== CDC123 (Translation initiation factor eIF2 assembly protein), Sus scrofa ==

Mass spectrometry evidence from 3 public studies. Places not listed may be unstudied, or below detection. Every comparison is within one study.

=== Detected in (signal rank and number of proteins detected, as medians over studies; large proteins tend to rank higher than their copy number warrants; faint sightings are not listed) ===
- skeletal muscle; no. 2000 of 3000 (1 study)
- longissimus dorsi muscle; no. 3400 of 5100 (1 study)
- pancreatic ductal organoids; no. 4800 of 8300 (1 study)

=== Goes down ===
- Duchenne muscular dystrophy model (DMD exon 52 deletion) vs wild type, in skeletal muscle (tibialis cranialis) of 3.5-month-old pigs: 1.8-fold (n=3)